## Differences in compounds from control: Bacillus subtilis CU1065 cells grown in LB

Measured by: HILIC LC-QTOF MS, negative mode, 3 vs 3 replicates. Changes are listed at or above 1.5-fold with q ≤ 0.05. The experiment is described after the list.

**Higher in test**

| Name | Factor | Consistent replicates |
| --- | --- | --- |
| Phenylpyruvic acid | 4.4x | 3/3 |
| Methylcitric acid | 2.1x | 3/3 |
| Homocitric acid | 2.1x | 3/3 |
| 4-Hydroxyglutamic acid | 1.6x | 3/3 |
| Isopropylmalic acid | 1.5x | 3/3 |

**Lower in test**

| Molecule | Factor | Consistent replicates |
| --- | --- | --- |
| Lactic acid | 15x | 3/3 |
| Pyruvic acid | 8.5x | 3/3 |
| IMP | 3.9x | 3/3 |
| Galactitol | 3.3x | 3/3 |
| Mannitol | 3.2x | 3/3 |
| Aspartate 4-semialdehyde | 2.6x | 3/3 |
| N-Acetyl-2,4-diaminobutanoic acid | 2x | 3/3 |
| Alanyl-alanine | 2x | 3/3 |
| UDP-N-acetylglucosamine | 1.6x | 3/3 |
| Glycine | 1.6x | 3/3 |
| 3-Methyl-2-oxovaleric acid | 1.6x | 3/3 |
| 4-Methyl-2-oxovaleric acid | 1.6x | 3/3 |
| Hexose bisphosphate | 1.6x | 3/3 |

What differed: 0.15 mM MnCl2 for 60 min vs untreated, sodA deletion. SodA is the manganese-dependent superoxide dismutase of Bacillus subtilis, the main enzyme that removes superoxide in growing cells. A sodA deletion strain was grown in LB and exposed to 0.15 mM MnCl2 for 60 minutes, then compared with untreated cells of the same strain. Polar metabolites were measured by negative-mode HILIC mass spectrometry.

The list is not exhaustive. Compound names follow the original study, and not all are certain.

Lactate and pyruvate fall most, by about 15-fold and 8-fold, which points to a change at the end of glycolysis. Phenylpyruvate rises about 4-fold.